Mus musculus Pum2 Pumilio homolog 2

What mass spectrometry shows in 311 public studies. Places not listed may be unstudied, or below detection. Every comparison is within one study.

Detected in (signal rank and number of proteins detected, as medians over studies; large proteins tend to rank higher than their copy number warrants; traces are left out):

dentate gyrus granule cell layer	rank 660 of 3700 (1 study)
Th17 cells	rank 930 of 6000 (1 study)
E0771 cells	rank 940 of 6000 (1 study)
hippocampal CA pyramidal cell layer	rank 880 of 3800 (1 study)
KP-1 cells	rank 990 of 3600 (1 study)
B16 cells	rank 1300 of 5600 (1 study)
MIN6 cells	rank 1400 of 5600 (2 studies, 780 to 2000)
MutuDC cells	rank 1500 of 6400 (1 study)
KPK cells	rank 1200 of 3700 (1 study)
embryo head	rank 1700 of 7400 (1 study)
spinal cord neural stem cells	rank 1500 of 5400 (1 study)
lymph node T cells	rank 1700 of 7000 (1 study)
lung adenocarcinoma cells	rank 1600 of 5500 (1 study)
MH22a cells	rank 1800 of 6300 (1 study)
B cells	rank 1900 of 6800 (2 studies, 680 to 3000)
LLC cells	rank 1700 of 5500 (1 study)
activated splenocytes	rank 1600 of 5000 (1 study)
pancreatic cancer cells	rank 2000 of 7100 (1 study)
liver sinusoidal endothelial cells	rank 1900 of 6500 (1 study)
leukemia stem cells	rank 1800 of 6100 (2 studies, 1400 to 2200)
primary neurons	rank 2300 of 9200 (1 study)
kidney medullary cells	rank 1500 of 4200 (1 study)
cortical neurons (Mus musculus with West Nile virus)	rank 1700 of 4800 (1 study)
ML-1 cells	rank 2000 of 7000 (1 study)
Neuro-2a cells	rank 2000 of 6900 (3 studies, 2000 to 2100)
somites	rank 2200 of 7500 (1 study)
anterior presomitic mesoderm	rank 2200 of 7500 (1 study)
T cells	rank 2100 of 6800 (2 studies, 1500 to 2700)
thymus	rank 2300 of 7800 (3 studies, 2200 to 2700)
activated B cells	rank 2300 of 7800 (2 studies, 1800 to 2800)
forebrain excitatory neurons	rank 1800 of 4700 (1 study)
γδT17 cells	rank 2000 of 6100 (1 study)
Th2 cells	rank 2300 of 7200 (2 studies, 1900 to 2600)
embryonic cerebral cortex	rank 2100 of 6200 (2 studies, 2000 to 2200)
BV-2 cells	rank 2100 of 6200 (3 studies, 1600 to 2900)
BMA3.1A7 cells	rank 2000 of 5500 (1 study)
posterior presomitic mesoderm	rank 2400 of 7400 (1 study)
Pfa1 embryonic fibroblasts	rank 1200 of 1900 (1 study)
mIMCD-3 cells	rank 2000 of 5100 (2 studies, 1900 to 2100)
Hoxb8 progenitor cells	rank 1900 of 4800 (1 study)
natural killer cells	rank 1900 of 4600 (1 study)
AML cells	rank 2200 of 5600 (1 study)
diaphragm	rank 2300 of 6100 (1 study)
hippocampal neurons	rank 2600 of 8000 (1 study)
muscle stem cells	rank 2400 of 6900 (1 study)
blood progenitor cells	rank 2700 of 8300 (1 study)
IMG microglial cells	rank 2600 of 7700 (2 studies)
CD4+ T cells	rank 2400 of 6600 (8 studies, middle half 2100 to 2900)
neocortex	rank 2200 of 5100 (1 study)
hematopoietic progenitor cells	rank 2500 of 6600 (1 study)
spleen B cells	rank 2300 of 5900 (2 studies, 2100 to 2600)
immortalized bone marrow-derived macrophages	rank 2200 of 5100 (3 studies, 1000 to 2200)
small cell lung cancer cells	rank 2300 of 5700 (1 study)
J774A.1 cells	rank 2400 of 5900 (1 study)
bone marrow pro/pre-B cells	rank 2000 of 4200 (1 study)
head	rank 2400 of 5800 (1 study)
cytotoxic T cells	rank 2500 of 6600 (5 studies, 2200 to 3000)
induced regulatory T cells	rank 1900 of 3800 (1 study)
NIH-3T3 cells	rank 2400 of 5700 (5 studies, 1700 to 3200)
spinal cord macrophages	rank 2900 of 8400 (1 study)
bone marrow monocytes	rank 2000 of 4100 (1 study)
fetal liver HSPCs	rank 2000 of 3800 (1 study)
pluripotent stem cells	rank 2700 of 7000 (1 study)
fibroblasts	rank 2600 of 6400 (2 studies, 2300 to 2900)
hepatoma cells	rank 3000 of 8600 (1 study)
podocytes	rank 2400 of 5500 (2 studies, 2300 to 2600)
neural stem cells	rank 2100 of 4000 (3 studies, 1200 to 2400)
preMegE bone marrow progenitors	rank 2200 of 4200 (1 study)
bEnd.3 cells	rank 2400 of 5300 (2 studies, 1700 to 3200)
LM3 cells	rank 2500 of 5800 (1 study)
CD8+ T cells	rank 2800 of 6800 (10 studies, middle half 1900 to 3200)
cerebral cortex	rank 2800 of 7100 (4 studies, 910 to 5900)
cortical neurons	rank 2600 of 5800 (6 studies, 1900 to 4100)
Ba/F3 cells	rank 2500 of 5300 (2 studies, 1900 to 3000)
brown adipose tissue	rank 2700 of 6000 (2 studies, 1300 to 4000)
retinal progenitor cells	rank 2400 of 4700 (1 study)
B16-F10 cells	rank 3000 of 7400 (1 study)
glomerular endothelial cells	rank 2200 of 4000 (1 study)
primary myoblasts	rank 2700 of 6000 (1 study)
embryo	rank 2600 of 5700 (1 study)
RAW264.7 cells	rank 2600 of 5500 (2 studies, 2500 to 2700)
ileum	rank 2700 of 6100 (1 study)
NSC-34 cells	rank 2800 of 6300 (1 study)
spinal cord stem cell cultures	rank 2500 of 4900 (1 study)
pancreatic cancer organoids	rank 2500 of 5100 (1 study)
glomeruli	rank 3500 of 9700 (1 study)
spleen	rank 3200 of 7800 (8 studies, middle half 2900 to 3300)
muscle satellite cells	rank 1900 of 2700 (1 study)
proximal colon	rank 2800 of 5900 (1 study)
distal colon	rank 2800 of 6000 (1 study)
embryonic fibroblasts	rank 2900 of 6500 (17 studies, middle half 1900 to 3600)
NCU10K cells	rank 2200 of 3600 (1 study)
tenocytes	rank 2900 of 6200 (1 study)
T-cell blasts	rank 2300 of 4100 (1 study)
neuroblastoma tumor	rank 3300 of 8200 (2 studies, 2400 to 4300)
lung fibroblasts	rank 3100 of 7100 (1 study)
mesangial cells	rank 2200 of 3500 (1 study)
osteoclasts	rank 2200 of 3400 (1 study)
cerebellum	rank 2900 of 6000 (3 studies, 1000 to 3900)
bone marrow-derived macrophages	rank 3000 of 6300 (6 studies, 2700 to 3700)
aorta	rank 2600 of 4800 (1 study)
preCFU-E bone marrow progenitors	rank 2500 of 4400 (1 study)
embryonic stem cells	rank 2700 of 5000 (19 studies, middle half 2200 to 2900)
colon	rank 3700 of 9400 (2 studies, 3700 to 3800)
Hoxb8-derived macrophages	rank 2800 of 5100 (2 studies, 2700 to 2800)
marginal zone B cells	rank 2700 of 4900 (1 study)
splenic marginal zone B cells	rank 2700 of 4900 (1 study)
lineage-negative bone marrow cells	rank 2500 of 4000 (1 study)
blood myeloid cells	rank 3000 of 6000 (1 study)
microglia	rank 3200 of 6700 (6 studies, 3100 to 3700)
Hepa 1-6 cells	rank 3400 of 7800 (1 study)
mast cells	rank 3200 of 6600 (1 study)
iKras PDAC cells	rank 2800 of 5100 (1 study)
CLU177 cells	rank 2500 of 4100 (1 study)
gastruloids	rank 2900 of 5000 (1 study)
GT1-7 cells	rank 2500 of 3700 (1 study)
Hoxb8-derived neutrophils	rank 2500 of 3900 (1 study)
blood basophils	rank 2500 of 3700 (1 study)
bone marrow neutrophils	rank 2600 of 4100 (2 studies, 2500 to 2700)
liver endothelial cells	rank 2600 of 4100 (1 study)
Paneth cells	rank 2800 of 4600 (1 study)
pericytes	rank 2900 of 5000 (1 study)
colon epithelial cells	rank 3200 of 6200 (2 studies, 2400 to 4100)
retina	rank 3300 of 6500 (4 studies, 1900 to 4300)
naive CD4+ T cells	rank 2600 of 3800 (2 studies, 2000 to 3100)
brain	rank 3800 of 8300 (5 studies, 3200 to 5000)
inhibitory forebrain neurons	rank 2600 of 3800 (1 study)
preosteoclasts	rank 3100 of 5600 (1 study)
bone marrow inflammatory monocytes	rank 3500 of 6700 (1 study)
kidney	rank 3700 of 7400 (7 studies, 1300 to 4900)
macrophages	rank 3200 of 5500 (2 studies, 2800 to 3500)
glomerulus	rank 3400 of 6200 (2 studies, 1700 to 5100)
cardiac outflow tract	rank 3400 of 6200 (1 study)
lung tumor	rank 3100 of 5000 (2 studies, 2400 to 3800)
ovary	rank 3600 of 6900 (2 studies, 3500 to 3800)
skin fibroblasts	rank 3200 of 5400 (1 study)
N9 microglia	rank 3500 of 6300 (1 study)
immortalized macrophages	rank 3100 of 4900 (1 study)
forebrain	rank 3900 of 7600 (1 study)
cancer-associated fibroblasts	rank 3300 of 5500 (1 study)
lung neutrophils	rank 2900 of 4200 (1 study)
Paneth cells (Mus musculus with Salmonella enterica)	rank 3100 of 4600 (1 study)
prefrontal cortex	rank 3200 of 5100 (3 studies, 2200 to 4400)
testis	rank 4300 of 8900 (2 studies, 4200 to 4400)
lung	rank 4000 of 7900 (5 studies, 2600 to 5400)
paw skin	rank 3800 of 6900 (2 studies, 3300 to 4300)
neural retina	rank 3600 of 6200 (2 studies, 2600 to 4600)
astrocytes	rank 3800 of 6800 (2 studies, 3400 to 4100)
kidney tubules	rank 3600 of 6100 (2 studies)
femur	rank 3700 of 6200 (1 study)
cortical astrocytes	rank 3800 of 6500 (1 study)
pancreatic epithelial cells	rank 3400 of 5400 (1 study)
hippocampus	rank 3800 of 6600 (9 studies, middle half 2700 to 4600)
activated CD4+ T cells	rank 3300 of 4800 (1 study)
colon epithelium (Mus musculus with Citrobacter rodentium)	rank 3700 of 6300 (1 study)
striatum	rank 4000 of 7200 (4 studies, 3000 to 5200)
brain endothelial cells	rank 3400 of 5200 (2 studies, 1900 to 5000)
pelvis	rank 3800 of 6100 (1 study)
pancreas	rank 4200 of 7400 (2 studies, 3900 to 4400)
MEF cells	rank 3500 of 5100 (1 study)
hepatocytes	rank 4300 of 7700 (2 studies, 3800 to 4700)
pancreatic islets	rank 4600 of 8500 (2 studies, 4300 to 4800)
liver	rank 4200 of 7000 (16 studies, middle half 3600 to 4600)
dorsal root ganglion	rank 4700 of 8800 (2 studies)
skeletal muscle	rank 4400 of 7500 (2 studies, 3900 to 4800)
intestine	rank 4500 of 7800 (2 studies, 4300 to 4600)
thoracic aorta	rank 4500 of 7900 (1 study)
spermatogonia	rank 4300 of 7300 (1 study)
kidney glomerulus	rank 4800 of 8800 (1 study)
adipose tissue	rank 4200 of 6500 (1 study)
gonadal white adipocytes	rank 4500 of 7600 (1 study)
C2C12 cells	rank 4400 of 7200 (1 study)
forearm bone	rank 4200 of 6400 (1 study)
heart	rank 4100 of 6000 (5 studies, 1800 to 4300)
cultured microglia	rank 4500 of 7000 (1 study)
hypothalamus	rank 4500 of 6600 (2 studies, 4000 to 5000)
intestinal epithelial cells	rank 4800 of 7300 (1 study)
large intestine	rank 4900 of 7300 (1 study)
subcutaneous adipose tissue	rank 5800 of 8700 (1 study)
visceral adipose tissue	rank 5800 of 8700 (1 study)
thalamus	rank 5900 of 8800 (1 study)

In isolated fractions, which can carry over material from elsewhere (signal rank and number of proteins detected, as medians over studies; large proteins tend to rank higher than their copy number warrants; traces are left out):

iKras PDAC cells, RNA-bound proteins (OOPS interface)	rank 320 of 2200 (1 study)
J774 macrophages, light membranes	rank 900 of 3100 (1 study)
pluripotent stem cells, chromatin	rank 1600 of 5600 (1 study)
bone marrow, cytoplasm	rank 2000 of 7300 (1 study)

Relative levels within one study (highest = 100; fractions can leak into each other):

BV-2 cells 100, microglia 70, cultured microglia 22

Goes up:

LPS + IL-4 stimulation vs naive — primary B cells from mouse lymph nodes, activated in culture — 2-fold (n=3)
activated vs naive — primary B cells from mouse lymph nodes — 1.5-fold (n=3)
Compound 27 Elovl1 inhibitor (7 days) vs vehicle — membrane fraction of bone marrow cells from INR leukemic mice co-cultured with bone marrow endothelial cells — 1.5-fold (n=3)
Rbm20 R636Q knock-in vs wild type — NP-40 soluble fraction of left ventricles of 14-17 week old mice — 1.3-fold (n=6)
hepatocyte-specific Atg7 knockout vs control — cytoplasmic fraction of livers from 3-month-old C57BL/6 mice — 2.1-fold
C26 tumour-bearing cachexia vs PBS control, both vehicle-treated — liver of adult male CD2F1 mice — 1.5-fold (n=4)
cycloheximide vs control — mouse NIH/3T3 fibroblasts — 1.9-fold (n=4)
Ube2h conditional knockout (Vav1-Cre) vs wild type — sorted blood reticulocytes of mice — 1.9-fold (n=3)
Maea conditional knockout (Vav1-Cre) vs wild type — sorted blood reticulocytes of mice — 2.2-fold (n=2)

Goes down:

4 weeks vs 1 week of age — brain of C57BL/6J mice — 1.9-fold (n=9)
Ant2 knockout vs wild type — CD8 T cells from spleen of mice — quantified only in Wild type (n=5)
NMDA-induced chemical LTD vs untreated — primary cortical neurons cultured from E16.5 C57BL/6 mouse embryos — 1.4-fold (n=4)
HaloTAC-3 plus dTAG-13 (10 h) vs HaloTAC-3 alone (10 h) — mouse embryonic stem cells with dTAG-degradable Pumilio proteins grown in LIF+2i — 11-fold (n=3)
day 4 neutrophils vs day 0 progenitors, control cells — neutrophils differentiated from mouse Hoxb8 cells for 4 days vs mouse Hoxb8 cell-derived progenitors, before differentiation — 1.6-fold (n=3)
Slc6a6 (TauT) knockout vs wild type — Lin-negative leukemia stem cells sorted from spleens of leukemic mice — 1.5-fold (n=5)
old (24 months) vs young (3 months) — whole lung of C57BL/6 mice — quantified only in young (n=4)
postnatal day 15 vs day 10 — oocytes isolated from mouse ovaries — 1.5-fold (n=6)
zygotene vs leptotene spermatocytes — sorted male germ cells from mouse testis — 3.5-fold (n=3)

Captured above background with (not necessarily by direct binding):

SMNDC1 pull-down vs control pull-down — alpha-TC1.6 mouse pancreatic alpha cells — quantified only in SMNDC1 IP (n=2)
UV cross-linked vs non-cross-linked, wild type — RNA-bound peptides from brain cells of 12-week-old wild-type and R6/2 Huntington's disease model mice — 39-fold (n=5)
BirA*-Roquin-1 pull-down vs BirA* alone — streptavidin pull-downs of BirA*-fusion proximity labeling in mouse embryonic fibroblasts (MEFs) — 22-fold (n=4)
FLAG-Eif4a2 isoform 1 pull-down vs empty FLAG vector — anti-FLAG pull-downs from Eif4a2-knockout mouse embryonic stem cells — quantified only in Eif4a2 iso1 (n=3)
UV-crosslinked vs non-crosslinked oligo-dT pull-down, normoxia — oligo-dT pull-downs of mRNA-bound proteins from mouse mIMCD-3 cells — 2.5-fold (n=4)
UV-crosslinked vs non-crosslinked oligo-dT pull-down, hypoxia — oligo-dT pull-downs of mRNA-bound proteins from mouse mIMCD-3 cells — 3.6-fold (n=3)
wild-type SFPQ pull-down vs empty vector — co-immunoprecipitations from mouse N2A cells expressing HA-tagged human SFPQ variants or empty vector — 5.4-fold (n=4)
altSFPQ pull-down vs empty vector — co-immunoprecipitations from mouse N2A cells expressing HA-tagged human SFPQ variants or empty vector — 6.9-fold (n=4)
NLS-truncated SFPQ pull-down vs empty vector — co-immunoprecipitations from mouse N2A cells expressing HA-tagged human SFPQ variants or empty vector — 6.4-fold (n=4)
wild-type SFPQ pull-down vs empty vector, both under oxidative stress — co-immunoprecipitations from mouse N2A cells expressing HA-tagged human SFPQ variants or empty vector — 4.9-fold (n=4); this study has 2 more such comparisons
RNA:ISD hybrid vs single-stranded ISD DNA — nucleic acid affinity pull-downs from lysates of mouse RAW 264.7 macrophages — quantified only in RNA:DNA hybrid (n=4)
TurboID-TTP pull-down vs TurboID alone, both after LPS for 4 h — streptavidin pull-downs of biotinylated proteins from mouse RAW264.7 macrophage cells expressing TurboID — 2.8-fold (n=3)
TurboID-TTP pull-down vs TurboID alone, both after epoxomicin for 4 h — streptavidin pull-downs of biotinylated proteins from mouse RAW264.7 macrophage cells expressing TurboID — 2-fold (n=3)

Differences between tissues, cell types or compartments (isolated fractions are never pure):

nucleus vs cytosol — mouse neural stem cells — 1.7-fold lower (n=4)

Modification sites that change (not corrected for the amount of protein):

S102 phosphorylation (Q80U58): insulin (100 nM, 10 min) vs no insulin, in antimycin A-treated cells — mouse 3T3-L1 adipocytes differentiated in culture — 1.5-fold higher (n=4)
S102 phosphorylation (Q80U58): antimycin A vs untreated, both unstimulated — mouse 3T3-L1 adipocytes differentiated in culture — 1.8-fold lower (n=4)
S136 phosphorylation (Q80U58): JAK2 V617F vs wild-type JAK2, both untreated — mouse Ba/F3 pro-B cells expressing JAK2 — 1.7-fold lower (n=4)
S136 phosphorylation (Q80U58): EPO vs untreated, wild-type JAK2 — mouse Ba/F3 pro-B cells expressing JAK2 — 2.1-fold lower (n=4)
S136 phosphorylation (Q80U58): ruxolitinib and EPO vs EPO alone, wild-type JAK2 — mouse Ba/F3 pro-B cells expressing JAK2 — 1.7-fold higher (n=4)
S177 phosphorylation (Q80U58): pilocarpine-induced status epilepticus vs mock treatment, both 4 h after, diazepam given to both — hippocampus of adult male C57BL/6N mice — 1.4-fold lower (n=4)
S177 phosphorylation (Q80U58): 32 °C vs 37 °C, both in 350 mOsm/l medium — quiescent primary lung fibroblasts from mice, grown to confluence in culture — 1.6-fold lower (n=2)
S181 phosphorylation (Q80U58): JAK2 V617F vs wild-type JAK2, both untreated — mouse Ba/F3 pro-B cells expressing JAK2 — 2.7-fold lower (n=4)
S181 phosphorylation (Q80U58): MEK inhibitor vs DMSO — mouse Ba/F3 pro-B cells expressing JAK2 V617F — 1.5-fold lower (n=4)
S181 phosphorylation (Q80U58): ErbB2 knock-in with ERRα knockout vs wild type — hearts of 15-week-old male FVB mice — quantified only in Wild type (n=5)
S587 phosphorylation (Q80U58): 4OHT induction of cRAF-ErT2 (2 h) vs non-induced, both with DMSO — Erk1-knockout, Erk2-null mouse embryonic stem cells expressing analogue-sensitive Erk2 Q103A and inducible cRAF-ErT2 — 3.4-fold higher (n=3)
S587 phosphorylation (Q80U58): day 3 vs day 1 after plating, Erk1 R84H — mouse NIH3T3 cell clones stably expressing human Erk1 — 2.4-fold lower (n=3)
S587 phosphorylation (Q80U58): BVD-523 vs no inhibitor, Erk1 R84S, day 3 — mouse NIH3T3 cell clones stably expressing human Erk1 — 5.3-fold lower (n=3)
S587 phosphorylation (Q80U58): norepinephrine (30 min) vs untreated — isolated pancreatic islets of mice — 1.3-fold lower (n=3)
S82 phosphorylation (Q80U58): insulin (100 nM, 10 min) vs no insulin, in control cells — mouse 3T3-L1 adipocytes differentiated in culture — 2-fold higher (n=6)
S82 phosphorylation (Q80U58): insulin (100 nM, 10 min) vs no insulin, in MPQ-treated cells — mouse 3T3-L1 adipocytes differentiated in culture — 4-fold higher (n=4)
T174 phosphorylation (Q80U58): 4OHT induction of cRAF-ErT2 (2 h) vs non-induced, both with DMSO — Erk1-knockout, Erk2-null mouse embryonic stem cells expressing analogue-sensitive Erk2 Q103A and inducible cRAF-ErT2 — 1.4-fold higher (n=3)